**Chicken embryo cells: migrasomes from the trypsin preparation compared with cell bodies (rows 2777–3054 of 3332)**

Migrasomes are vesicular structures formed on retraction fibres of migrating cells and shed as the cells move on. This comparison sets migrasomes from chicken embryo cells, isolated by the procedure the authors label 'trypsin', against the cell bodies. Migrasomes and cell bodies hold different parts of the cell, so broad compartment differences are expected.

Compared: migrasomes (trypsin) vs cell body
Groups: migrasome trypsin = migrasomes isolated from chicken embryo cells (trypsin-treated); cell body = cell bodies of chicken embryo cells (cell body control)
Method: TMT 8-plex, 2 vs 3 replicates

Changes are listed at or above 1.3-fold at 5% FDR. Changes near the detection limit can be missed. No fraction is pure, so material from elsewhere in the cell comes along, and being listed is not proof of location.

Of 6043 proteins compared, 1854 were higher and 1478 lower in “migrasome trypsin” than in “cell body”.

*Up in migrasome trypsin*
ADGRG6 (Uncharacterized protein) [E1C8C2]: 1.8×, 2/2 agree; BNAS1 (BASH/BLNK N-terminal associated protein 1) [Q25QX5]: 1.8×, 2/2 agree; SOAT1 (O-acyltransferase) [A0A1D6UPR6]: 1.8×, 2/2 agree; COMT (Catechol O-methyltransferase) [E1BTA0]: 1.7×, 2/2 agree; HEMK1 (Uncharacterized protein) [E1BTM2]: 1.7×, 2/2 agree; SLC17A5 (MFS domain-containing protein) [A0A3Q2U200]: 1.7×, 2/2 agree; ACVRL1 (Receptor protein serine/threonine kinase) [A0A1D5P3Z7]: 1.7×, 2/2 agree; SLC37A4 (MFS domain-containing protein) [F1NTH9]: 1.7×, 2/2 agree; DLAT (Acetyltransferase component of pyruvate dehydrogenase complex) [E1C6N5]: 1.7×, 2/2 agree; NDUFAF1 (Complex I intermediate-associated protein 30, mitochondrial) [E1BZH1]: 1.7×, 2/2 agree.
CYP2J22 (Uncharacterized protein) [A0A1L1RRG6]: 1.7×, 2/2 agree; EXOG (Uncharacterized protein) [F1NCN1]: 1.7×, 2/2 agree; LRRC8A (Pannexin_like domain-containing protein) [E1BQK4]: 1.7×, 2/2 agree; Prom1 (Prominin-1.s17 splice variant) [F1CLE8]: 1.7×, 2/2 agree; TNS2 (Uncharacterized protein) [A0A3Q3AB92]: 1.7×, 2/2 agree; MYO1G (Unconventional myosin-Ig) [Q5ZMC2]: 1.7×, 2/2 agree; NPR2 (Guanylate cyclase) [R4GI22]: 1.7×, 2/2 agree; LCP1 (Uncharacterized protein) [A0A3Q2U676]: 1.7×, 2/2 agree; PALM (Paralemmin-1) [A0A1L1RL66]: 1.7×, 2/2 agree; YES1 (Tyrosine-protein kinase Yes) [P09324]: 1.7×, 2/2 agree.
NDUFAF4 (NADH dehydrogenase [ubiquinone] 1 alpha subcomplex assembly factor 4) [E1C7K8]: 1.7×, 2/2 agree; NDUFB2 (Complex I-AGGG) [A0A1D5PRB6]: 1.7×, 2/2 agree; NARS2 (Asparagine--tRNA ligase) [A0A1D5PF91]: 1.7×, 2/2 agree; SLC12A9 (Uncharacterized protein) [A0A1D5PB75]: 1.7×, 2/2 agree; PITRM1 (Pitrilysin metalloproteinase 1) [E1C9F5]: 1.7×, 2/2 agree; YIPF6 (Protein YIPF) [A0A1D5PFA8]: 1.7×, 2/2 agree; SLC25A10 (Uncharacterized protein) [A0A1D5NUX8]: 1.7×, 2/2 agree; FAM20C (Fam20C domain-containing protein) [A0A1D5NTR9]: 1.7×, 2/2 agree; UBTD2 (Ubiquitin-like domain-containing protein) [A0A1D5P5V6]: 1.7×, 2/2 agree; GRHPR (Uncharacterized protein) [F1NX57]: 1.7×, 2/2 agree.
GNAZ (Uncharacterized protein) [F1NZY0]: 1.7×, 2/2 agree; RPL4 (Ribos_L4_asso_C domain-containing protein) [A0A1D5NUQ4]: 1.7×, 2/2 agree; SGSH (Uncharacterized protein) [F1NGI6]: 1.7×, 2/2 agree; MRPL37 (39S ribosomal protein L37, mitochondrial) [F1NDE0]: 1.7×, 2/2 agree; CHST12 (Carbohydrate sulfotransferase) [E1BR90]: 1.7×, 2/2 agree; CYP3A4 (Uncharacterized protein) [E1BVB6]: 1.7×, 2/2 agree; ADGRL2 (Uncharacterized protein) [A0A1D5PT55]: 1.7×, 2/2 agree; PDGFD (Platelet-derived growth factor D) [A0A3Q2U6E1]: 1.7×, 2/2 agree; ANO10 (Anoctamin) [A0A1D5P0N6]: 1.7×, 2/2 agree; ALDH7A1 (Aldedh domain-containing protein) [E1C4W4]: 1.7×, 2/2 agree.
VWA8 (VWFA domain-containing protein) [F1NXF1]: 1.7×, 2/2 agree; JAK2 (Tyrosine-protein kinase JAK2) [Q75R65]: 1.7×, 2/2 agree; CDH15 (AMP-binding domain-containing protein) [A0A1D5P6E8]: 1.7×, 2/2 agree; RHOG (Ras homolog family member G) [R4GMA6]: 1.7×, 2/2 agree; TECR (S5A_REDUCTASE domain-containing protein) [A0A1D5PTC6]: 1.7×, 2/2 agree; TIMM50 (Mitochondrial import inner membrane translocase subunit TIM50) [A0A3Q2TSK1]: 1.7×, 2/2 agree; CYB5B (Cytochrome b5 heme-binding domain-containing protein) [F1NSI3]: 1.7×, 2/2 agree; TPTE (Phosphatidylinositol-3,4,5-trisphosphate 3-phosphatase) [A0A3Q2UA92]: 1.7×, 2/2 agree; IGF2R (Fibronectin type-II domain-containing protein) [A0A1D5P7X1]: 1.7×, 2/2 agree; PPP2R5C (Serine/threonine protein phosphatase 2A regulatory subunit) [A0A3Q2U6X1]: 1.7×, 2/2 agree.
HAUS1 (Uncharacterized protein) [Q5ZJG9]: 1.7×, 2/2 agree; RAB30 (Uncharacterized protein) [F1NWF1]: 1.7×, 2/2 agree; CCNY (CYCLIN domain-containing protein) [A0A1D5P4B3]: 1.7×, 2/2 agree; LYN (Tyrosine-protein kinase) [A0A1D5P360]: 1.7×, 2/2 agree; RIC8A (Chaperone Ric-8A) [Q5ZL77]: 1.7×, 2/2 agree; NPDC1 (POU-specific domain-containing protein) [A0A3Q2U7M3]: 1.7×, 2/2 agree; PDP1 (PPM-type phosphatase domain-containing protein) [A0A3Q2U1S2]: 1.7×, 2/2 agree; ROBO2 (Uncharacterized protein) [F1NQH6]: 1.7×, 2/2 agree; SACM1L (SAC domain-containing protein) [A0A1D5P2Q1]: 1.7×, 2/2 agree; A0A3Q2UBC5 (Uncharacterized protein): 1.7×, 2/2 agree.
LPCAT3 (Uncharacterized protein) [A0A1L1RNG8]: 1.7×, 2/2 agree; ACAD8 (Uncharacterized protein) [F1NNW2]: 1.7×, 2/2 agree; SPP2 (Secreted phosphoprotein 2) [F1P4U3]: 1.7×, 2/2 agree; CTNNA2 (Catenin alpha-2) [F1P510]: 1.7×, 2/2 agree; AIFM1 (Uncharacterized protein) [A0A1D6UPT4]: 1.7×, 2/2 agree; GPX3 (Uncharacterized protein) [F1NPJ8]: 1.7×, 2/2 agree; PEX14 (Peroxin-14) [A0A3Q2TVC7]: 1.7×, 2/2 agree; TSFM (EF_TS domain-containing protein) [A0A3Q3AXB0]: 1.7×, 2/2 agree; NDUFAF5 (Methyltransf_11 domain-containing protein) [E1C306]: 1.7×, 2/2 agree; ALOX5 (Uncharacterized protein) [F1NB65]: 1.7×, 2/2 agree.
MRPL27 (Uncharacterized protein) [A0A1D5NTZ7]: 1.7×, 2/2 agree; MYH10 (Nonmuscle myosin heavy chain) [Q789A6]: 1.7×, 2/2 agree; DEPDC6 (DEP domain containing MTOR-interacting protein) [A0A1D5PL02]: 1.7×, 2/2 agree; NDUFA11 (Complex I-B14.7) [F1NVW7]: 1.7×, 2/2 agree; LOC107057170 (Nitric oxide synthase) [A0A3Q2UJC5]: 1.7×, 2/2 agree; SLC4A4 (Anion exchange protein) [A0A1D5NX03]: 1.7×, 2/2 agree; SLC25A15 (Uncharacterized protein) [Q5ZIW6]: 1.7×, 2/2 agree; TIMM23B (Mitochondrial import inner membrane translocase subunit TIM23) [E1BR29]: 1.7×, 2/2 agree; IARS2 (Isoleucine--tRNA ligase, mitochondrial) [Q5ZKA2]: 1.7×, 2/2 agree; RBPMS2 (RNA-binding protein with multiple splicing 2) [Q9W6I1]: 1.7×, 2/2 agree.
ECHDC1 (Ethylmalonyl-CoA decarboxylase) [F1NB38]: 1.7×, 2/2 agree; MYO1A (Unconventional myosin-Ia) [P47807]: 1.7×, 2/2 agree; FAAHL (Amidase domain-containing protein) [F1NQ46]: 1.7×, 2/2 agree; ITGA11 (VWFA domain-containing protein) [E1C311]: 1.7×, 2/2 agree; RTN3 (Reticulon) [A0A3Q2U787]: 1.7×, 2/2 agree; RHOGL (Rho-related GTP-binding protein RhoG) [Q5ZMG8]: 1.7×, 2/2 agree; HYAL3 (Hyaluronidase) [A0A3Q2TZF6]: 1.7×, 2/2 agree; SFXN5 (Sidoreflexin) [E1BRX4]: 1.7×, 2/2 agree; CR1 (Uncharacterized protein) [F1NE59]: 1.7×, 2/2 agree; MT-CO1 (Cytochrome c oxidase subunit 1) [P18943]: 1.7×, 2/2 agree.
PALD1 (Paladin) [Q8JHZ8]: 1.7×, 2/2 agree; IGSF21 (Ig-like domain-containing protein) [A0A3Q2UGU3]: 1.7×, 2/2 agree; OAT (Ornithine--oxo-acid aminotransferase) [Q5ZJ29]: 1.7×, 2/2 agree; PPP4R3B (SMK-1 domain-containing protein) [A0A1D5PRX6]: 1.7×, 2/2 agree; CHPF2 (Hexosyltransferase) [A0A1D5PUK0]: 1.7×, 2/2 agree; SLC12A4 (Uncharacterized protein) [A0A1D5PMQ8]: 1.7×, 2/2 agree; ALDH18A1 (Delta-1-pyrroline-5-carboxylate synthase) [A0A1D5PL38]: 1.7×, 2/2 agree; MRPL30 (39S ribosomal protein L30, mitochondrial) [A0A1D5PXK1]: 1.7×, 2/2 agree; RPL15 (Ribosomal protein L15) [F1NQG5]: 1.7×, 2/2 agree; B4GAL-T7 (Beta1,4-galactosyltransferase 7) [Q2HPN7]: 1.7×, 2/2 agree.
DCBLD2 (Uncharacterized protein) [A0A3Q2U3L2]: 1.7×, 2/2 agree; FOXRED1 (DAO domain-containing protein) [A0A1L1RS21]: 1.7×, 2/2 agree; TMEM87B (Uncharacterized protein) [F1NI39]: 1.7×, 2/2 agree; CEP85 (Uncharacterized protein) [A0A1D5PMR7]: 1.7×, 2/2 agree; LOC107049991 (EH domain containing 2) [A0A1D5PH79]: 1.7×, 2/2 agree; UGCG (UDP-glucose ceramide glucosyltransferase) [E1C7A5]: 1.7×, 2/2 agree; ITM2A (Integral membrane protein 2) [F1P4X6]: 1.7×, 2/2 agree; EPHX2 (AB hydrolase-1 domain-containing protein) [A0A1D6UPS7]: 1.7×, 2/2 agree; ATP1A1 (Sodium/potassium-transporting ATPase subunit alpha) [A0A1D5PU80]: 1.7×, 2/2 agree; NDUFAF3 (NADH dehydrogenase [ubiquinone] 1 alpha subcomplex assembly factor 3) [A0A3Q2U9I4]: 1.7×, 2/2 agree.
ABCB7 (Uncharacterized protein) [E1C0W9]: 1.7×, 2/2 agree; DDR2 (Receptor protein-tyrosine kinase) [A0A1D5P163]: 1.7×, 2/2 agree; PGAM5 (Uncharacterized protein) [A0A3Q2U403]: 1.7×, 2/2 agree; XYLT2 (Protein xylosyltransferase) [F1NU53]: 1.7×, 2/2 agree; PIGU (Uncharacterized protein) [E1BST8]: 1.7×, 2/2 agree; MGRN1 (RING-type domain-containing protein) [A0A3Q2UB95]: 1.7×, 2/2 agree; A0A3Q3AVS7 (LIFR_D2 domain-containing protein): 1.7×, 2/2 agree; LAMA5 (Uncharacterized protein) [F1NZZ2]: 1.7×, 2/2 agree; F1NLW3 (Mitochondrial import receptor subunit TOM22 homolog): 1.7×, 2/2 agree; ANXA4 (Annexin) [A0A1D5PTL7]: 1.7×, 2/2 agree.
SGCE (Epsilon-sarcoglycan) [A0A3Q2UET4]: 1.7×, 2/2 agree; P4HA2 (Procollagen-proline 4-dioxygenase) [A0A3Q2UBD2]: 1.7×, 2/2 agree; ALG2 (GDP-Man:Man(1)GlcNAc(2)-PP-Dol alpha-1,3-mannosyltransferase) [F1NWX1]: 1.7×, 2/2 agree; ASAH1 (Uncharacterized protein) [R4GH41]: 1.7×, 2/2 agree; MRAS (Muscle RAS onco homolog) [Q6JHX4]: 1.7×, 2/2 agree; KCNN3 (CaMBD domain-containing protein) [A0A1D5NU20]: 1.7×, 2/2 agree; LRP6 (Low-density lipoprotein receptor-related protein) [A0A1D5PJP6]: 1.7×, 2/2 agree; EPB41L5 (FERM domain-containing protein) [A0A3Q2UIC0]: 1.7×, 2/2 agree; CNP (2',3'-cyclic-nucleotide 3'-phosphodiesterase) [A0A1D5PLA1]: 1.7×, 2/2 agree; CECR5 (Uncharacterized protein) [A0A1D5PY73]: 1.7×, 2/2 agree.
RAB34 (Uncharacterized protein) [A0A1L1RUW1]: 1.7×, 2/2 agree; ABHD14A (AB hydrolase-1 domain-containing protein) [A0A1L1RVM7]: 1.7×, 2/2 agree; PBLD (Uncharacterized protein) [E1C460]: 1.7×, 2/2 agree; QRSL1 (Glutamyl-tRNA(Gln) amidotransferase subunit A, mitochondrial) [F1NLA0]: 1.7×, 2/2 agree; ACOT4 (BAAT_C domain-containing protein) [A0A1D5PSF4]: 1.7×, 2/2 agree; P02127 (Hemoglobin subunit rho): 1.7×, 2/2 agree; QPCTL (Glutaminyl-peptide cyclotransferase) [A0A3Q2UI72]: 1.7×, 2/2 agree; A0A3Q2TY85 (Uncharacterized protein): 1.6×, 2/2 agree; CYB5A (Cytochrome b5) [P00174]: 1.6×, 2/2 agree; SLC38A7 (Solute carrier family 38 member 7) [A0A1D5PNC3]: 1.6×, 2/2 agree.
CHST3 (Sulfotransferase) [E1C8R3]: 1.6×, 2/2 agree; CATSPER4 (Uncharacterized protein) [E1BQ97]: 1.6×, 2/2 agree; GNAS (GNAS complex locus) [A0A3Q2TWD9]: 1.6×, 2/2 agree; CPAMD8 (Kazal-like domain-containing protein) [F1NN85]: 1.6×, 2/2 agree; SLC25A6 (Uncharacterized protein) [Q5ZLG7]: 1.6×, 2/2 agree; EXT2 (Uncharacterized protein) [A0A1D5PRT5]: 1.6×, 2/2 agree; DHCR7 (Uncharacterized protein) [F1P4X7]: 1.6×, 2/2 agree; LOC101747844 (Carbohydrate sulfotransferase) [F1NY83]: 1.6×, 2/2 agree; ogchi (Alpha-1-acid glycoprotein) [Q8JIG5]: 1.6×, 2/2 agree; SDCCAG3 (Endosome-associated-trafficking regulator 1) [A0A1L1RLV0]: 1.6×, 2/2 agree.
LRRC75A (Uncharacterized protein) [A0A3Q2UI85]: 1.6×, 2/2 agree; EXT1 (Exostosin domain-containing protein) [A0A1D5NU38]: 1.6×, 2/2 agree; SCP2 (Non-specific lipid-transfer protein) [F1NSS4]: 1.6×, 2/2 agree; CATHL3 (Cathelicidin-3) [Q2IAL6]: 1.6×, 2/2 agree; AGPAT2 (1-acyl-sn-glycerol-3-phosphate acyltransferase) [E1BTF7]: 1.6×, 2/2 agree; MPST (Uncharacterized protein) [A0A1D5PKN8]: 1.6×, 2/2 agree; TPST2 (Protein-tyrosine sulfotransferase) [F1NGS3]: 1.6×, 2/2 agree; LOC420860 (Transmembrane protein 14C) [A0A3Q2U7V5]: 1.6×, 2/2 agree; SERPINI1 (Neuroserpin) [Q90935]: 1.6×, 2/2 agree; PBK (Protein kinase domain-containing protein) [F1NGQ3]: 1.6×, 2/2 agree.
PIP4K2B (PIPK domain-containing protein) [A0A1D5PV96]: 1.6×, 2/2 agree; RPL37A (60S ribosomal protein L37a) [A0A1L1S0Q5]: 1.6×, 2/2 agree; MPPE1 (Metallophosphoesterase 1) [Q5ZK82]: 1.6×, 2/2 agree; MRPL50 (Large ribosomal subunit protein mL50) [Q5ZLC1]: 1.6×, 2/2 agree; ACADS (Uncharacterized protein) [A0A1L1RPL6]: 1.6×, 2/2 agree; RPL36A (Uncharacterized protein) [F1NIK4]: 1.6×, 2/2 agree; COQ4 (Ubiquinone biosynthesis protein COQ4 homolog, mitochondrial) [F1NEN7]: 1.6×, 2/2 agree; RPL7A (Large ribosomal subunit protein eL8) [P32429]: 1.6×, 2/2 agree; ATP9A (Phospholipid-transporting ATPase) [F1NUR8]: 1.6×, 2/2 agree; ACAD9 (Uncharacterized protein) [F1NEF6]: 1.6×, 2/2 agree.
KANK3 (ANK_REP_REGION domain-containing protein) [A0A1L1RZK3]: 1.6×, 2/2 agree; PKP4 (Uncharacterized protein) [A0A3Q2U9L2]: 1.6×, 2/2 agree; EPB41L3 (FERM domain-containing protein) [A0A1D5PTD2]: 1.6×, 2/2 agree; ANTXR2 (VWFA domain-containing protein) [A0A1D5PUW7]: 1.6×, 2/2 agree; CLCN7 (Chloride channel protein) [A0A1D5PP90]: 1.6×, 2/2 agree; MGST1 (Glutathione transferase) [F1NT14]: 1.6×, 2/2 agree; SEMA5B (Sema domain-containing protein) [F1NSD7]: 1.6×, 2/2 agree; SERPINF1 (SERPIN domain-containing protein) [E1C7H6]: 1.6×, 2/2 agree; FETUB (Uncharacterized protein) [F1NHT5]: 1.6×, 2/2 agree; SLC7A5 (Large neutral amino acids transporter small subunit 1) [A0A142EGP7]: 1.6×, 2/2 agree.
FREM2 (Uncharacterized protein) [A0A1D5PEU2]: 1.6×, 2/2 agree; LYRM9 (Uncharacterized protein) [A0A1D5P5G7]: 1.6×, 2/2 agree; CCDC80 (Coiled-coil domain-containing protein 80) [Q8AXP2]: 1.6×, 2/2 agree; ARHGAP42 (Uncharacterized protein) [E1C8X0]: 1.6×, 2/2 agree; M6PR (Uncharacterized protein) [A0A1L1RMY8]: 1.6×, 2/2 agree; A0A3Q3A5U5 (Mitochondrial ribosomal protein S24): 1.6×, 2/2 agree; CCPG1 (Cell cycle progression protein 1) [A0A452J862]: 1.6×, 2/2 agree; CSGALNACT2 (Hexosyltransferase) [E1C2T4]: 1.6×, 2/2 agree.

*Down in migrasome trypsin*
UFD1L (Ubiquitin fusion-degradation 1-like protein) [Q98UC3]: 1.4×, 2/2 agree; DUS3L (tRNA-dihydrouridine(47) synthase) [F1NGP4]: 1.4×, 2/2 agree; GMFB (Glia maturation factor) [A0A1D5PTE8]: 1.4×, 2/2 agree; RSBN1L (Uncharacterized protein) [A0A3Q2U3M9]: 1.4×, 2/2 agree; PSMC3 (AAA domain-containing protein) [Q5ZIT7]: 1.3×, 2/2 agree; MCM5 (DNA helicase) [Q5ZKL0]: 1.3×, 2/2 agree; DNAJA4 (Uncharacterized protein) [A0A1D5NYA8]: 1.3×, 2/2 agree; LOC107051192 (RanBP2-type domain-containing protein) [A0A1L1RLR7]: 1.3×, 2/2 agree; PDAP1 (PP28 domain-containing protein) [A0A1D5PS70]: 1.3×, 2/2 agree; TEX2 (SMP-LTD domain-containing protein) [F1NWX9]: 1.3×, 2/2 agree; PPP3CA (Serine/threonine-protein phosphatase) [A0A3Q2U159]: 1.3×, 2/2 agree; FAM83G (FAM83 domain-containing protein) [E1BZ87]: 1.3×, 2/2 agree; USP7 (Ubiquitin carboxyl-terminal hydrolase 7) [A0A1D5PPD3]: 1.3×, 2/2 agree; AARS (Alanine--tRNA ligase) [F1P5J5]: 1.3×, 2/2 agree; LOC107048987 (Methyltransf_11 domain-containing protein) [A0A1D5P5L5]: 1.3×, 2/2 agree; OTUB1 (Ubiquitin thioesterase) [A0A1D5NTA0]: 1.3×, 2/2 agree; AP3S2 (Clat_adaptor_s domain-containing protein) [E1BTE9]: 1.3×, 2/2 agree; A0A3Q2UBB9 (DRBM domain-containing protein): 1.3×, 2/2 agree; PEPD (AMP_N domain-containing protein) [A0A1D5PX97]: 1.3×, 2/2 agree; COPS5 (MPN domain-containing protein) [A0A1D5NTG0]: 1.3×, 2/2 agree; KIF13B (Uncharacterized protein) [A0A1D5P5B6]: 1.3×, 2/2 agree; PSMB3 (Proteasome subunit beta) [E1BYW9]: 1.3×, 2/2 agree; DSTN (Actin-depolymerizing factor) [Z4YJB8]: 1.3×, 2/2 agree; PSMD11 (PCI domain-containing protein) [F1NPA2]: 1.3×, 2/2 agree; GBF1 (SEC7 domain-containing protein) [F1NGJ3]: 1.3×, 2/2 agree; FAM91A1 (Uncharacterized protein) [A0A1D5NU70]: 1.3×, 2/2 agree; PRORSD1P (PrdX deacylase domain-containing protein 1) [A0A3Q3B0L2]: 1.3×, 2/2 agree.
LIMA1 (LIM zinc-binding domain-containing protein) [A0A3Q3B025]: 1.3×, 2/2 agree; ATIC (Bifunctional purine biosynthesis protein ATIC) [P31335]: 1.3×, 2/2 agree; LRCH3 (Calponin-homology (CH) domain-containing protein) [F1NS33]: 1.3×, 2/2 agree; EIF2S1 (Eukaryotic translation initiation factor 2 subunit 1) [Q5ZLX2]: 1.3×, 2/2 agree; HMBS (Hydroxymethylbilane synthase) [A0A1L1RTK6]: 1.3×, 2/2 agree; SYTL2 (Uncharacterized protein) [A0A1D5P4T1]: 1.3×, 2/2 agree; HGS (Hepatocyte growth factor-regulated tyrosine kinase substrate) [E1C396]: 1.3×, 2/2 agree; MYO9B (Uncharacterized protein) [E1C470]: 1.3×, 2/2 agree; IRAK2 (Interleukin-1 receptor-associated kinase-like 2) [F1N826]: 1.3×, 2/2 agree; UPF1 (Uncharacterized protein) [E1C0J4]: 1.3×, 2/2 agree; DAB2 (PID domain-containing protein) [E1C8Z9]: 1.3×, 2/2 agree; CTR9 (TPR_REGION domain-containing protein) [E1C9K0]: 1.3×, 2/2 agree; DNM1L (Dynamin-1-like protein) [F1NPT0]: 1.3×, 2/2 agree; BMP2K (Protein kinase domain-containing protein) [E1C764]: 1.3×, 2/2 agree; MCM6 (DNA helicase) [Q5ZKR8]: 1.3×, 2/2 agree; PAF1 (RNA polymerase II-associated factor 1 homolog) [A0A1D5P117]: 1.3×, 2/2 agree; GLO1 (Lactoylglutathione lyase) [A0A1L1RZK1]: 1.3×, 2/2 agree; A0A3Q2UE34 (AIRS_C domain-containing protein): 1.3×, 2/2 agree; COG6 (Conserved oligomeric Golgi complex subunit 6) [A0A3Q2UCG9]: 1.3×, 2/2 agree; RCOR1 (Uncharacterized protein) [E1BWG6]: 1.3×, 2/2 agree; MICALL2 (Uncharacterized protein) [E1BYZ3]: 1.3×, 2/2 agree; RMDN1 (Uncharacterized protein) [A0A1D5PF81]: 1.3×, 2/2 agree; NTPCR (Nucleoside-triphosphatase) [F1NN66]: 1.3×, 2/2 agree; MOV10 (Putative helicase MOV-10) [Q5ZKD7]: 1.3×, 2/2 agree; PCNA (Proliferating cell nuclear antigen) [Q9DEA3]: 1.3×, 2/2 agree; SLC4A1AP (FHA domain-containing protein) [F1NZR9]: 1.3×, 2/2 agree; NUDCD3 (CS domain-containing protein) [A0A1D5PY00]: 1.3×, 2/2 agree.
SPATS2L (Uncharacterized protein) [A0A3S5ZPL8]: 1.3×, 2/2 agree; TBCA (Tubulin-specific chaperone A) [F1NVH2]: 1.3×, 2/2 agree; THNSL2 (Threonine synthase-like 2) [A0A1L1RJ01]: 1.3×, 2/2 agree; RRAD (Uncharacterized protein) [F1NW22]: 1.3×, 2/2 agree; EXOSC10 (HRDC domain-containing protein) [E1C525]: 1.3×, 2/2 agree; PRKCD (Protein kinase C delta type) [F1P3G1]: 1.3×, 2/2 agree; EIF3D (Eukaryotic translation initiation factor 3 subunit D) [F1NCE1]: 1.3×, 2/2 agree; CCNDBP1 (Uncharacterized protein) [F1NFC4]: 1.3×, 2/2 agree; STAU1 (Uncharacterized protein) [F1NHE0]: 1.3×, 2/2 agree; PCMT1 (Protein-L-isoaspartate O-methyltransferase) [F1NJV4]: 1.3×, 2/2 agree; NFKB1 (Nuclear factor NF-kappa-B p105 subunit) [Q04861]: 1.3×, 2/2 agree; LOC107049580 (Uncharacterized protein) [A0A3Q2UH82]: 1.3×, 2/2 agree; PARN (Poly(A)-specific ribonuclease PARN) [F1NEI8]: 1.3×, 2/2 agree; TSSC1 (WD_REPEATS_REGION domain-containing protein) [A0A3Q3B2I1]: 1.3×, 2/2 agree; BIN1 (Uncharacterized protein) [F1NZ04]: 1.3×, 2/2 agree; PKP2 (Uncharacterized protein) [E1C2V3]: 1.3×, 2/2 agree; INTS10 (Integrator complex subunit 10) [A0A1I7Q410]: 1.3×, 2/2 agree; TSNAX (Uncharacterized protein) [A0A1D5PPF7]: 1.3×, 2/2 agree; SVIL (HP domain-containing protein) [A0A1D5PS68]: 1.3×, 2/2 agree; MAP2K1 (Protein kinase domain-containing protein) [Q5ZIF0]: 1.3×, 2/2 agree; UBR7 (UBR-type domain-containing protein) [Q5ZMN4]: 1.3×, 2/2 agree; SPAG9 (Uncharacterized protein) [A0A1D5P8T2]: 1.3×, 2/2 agree; RBKS (Ribokinase) [F1N8A7]: 1.3×, 2/2 agree; PSMC1 (26S proteasome regulatory subunit 4) [A0A1L1RLH7]: 1.3×, 2/2 agree; OGT (O-GlcNAc transferase subunit p110) [A0A1D5P0Y1]: 1.3×, 2/2 agree; DCTN1 (Dynactin subunit 1) [A0A1D5PEZ3]: 1.3×, 2/2 agree; HECTD1 (HECT-type E3 ubiquitin transferase) [E1C040]: 1.3×, 2/2 agree.
LOC772071 (ENTH domain-containing protein) [A0A1D5P5X7]: 1.3×, 2/2 agree; MPP1 (55 kDa erythrocyte membrane protein) [Q5ZJ00]: 1.3×, 2/2 agree; PPIA (Peptidyl-prolyl cis-trans isomerase) [D0EKR3]: 1.3×, 2/2 agree; TRMT6 (tRNA (adenine(58)-N(1))-methyltransferase non-catalytic subunit TRM6) [F1NF40]: 1.3×, 2/2 agree; TAPP2 (Tandem PH domain-containing protein-2) [Q9DF37]: 1.3×, 2/2 agree; LOC407092 (UBA domain-containing protein) [E1C5S0]: 1.3×, 2/2 agree; LTN1 (E3 ubiquitin-protein ligase listerin) [A0A1I7Q424]: 1.3×, 2/2 agree; EDC3 (Enhancer of mRNA-decapping protein 3) [A0A1D5NZF2]: 1.3×, 2/2 agree; ACO1 (Citrate hydro-lyase) [A0A1D5PQV0]: 1.3×, 2/2 agree.